**Arabidopsis thaliana Lactoylglutathione lyase / glyoxalase I family protein (At5g57040)**

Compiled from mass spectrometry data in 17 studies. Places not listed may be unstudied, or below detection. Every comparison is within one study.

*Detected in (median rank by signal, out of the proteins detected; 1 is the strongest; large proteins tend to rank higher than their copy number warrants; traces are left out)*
leaf  #890 of 2800 (3 studies, 580 to 1500)
seedling  #2200 of 5000 (7 studies, 1800 to 3600)
rosette  #2300 of 3800 (3 studies, 1400 to 3800)
whole plant  #3100 of 5400 (2 studies, 1700 to 4500)

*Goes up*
cold (5 °C, 7 days) in the dark vs 20 °C at standard light, both with dexamethasone [leaves of hydroponically grown Arabidopsis thaliana plants carrying dexamethasone-inducible HvCKX2 (DEX:CKX)]: 3.1×
24 h white light vs 0 h (etiolated) [whole seedlings of Arabidopsis thaliana Col-0 grown 3 days in the dark]: 2.3× (n=3)
48 h white light vs 0 h (etiolated) [whole seedlings of Arabidopsis thaliana Col-0 grown 3 days in the dark]: 3.7× (n=3)
72 h white light vs 0 h (etiolated) [whole seedlings of Arabidopsis thaliana Col-0 grown 3 days in the dark]: 6.6× (n=3)
96 h white light vs 0 h (etiolated) [whole seedlings of Arabidopsis thaliana Col-0 grown 3 days in the dark]: 6.5× (n=3)
light-grown vs dark-grown [Arabidopsis thaliana cell suspension cultures]: 2.2× (n=4)

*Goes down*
nitrogen starvation vs control with nitrogen, in atg7 knockout [Arabidopsis thaliana plants]: 2× (n=4)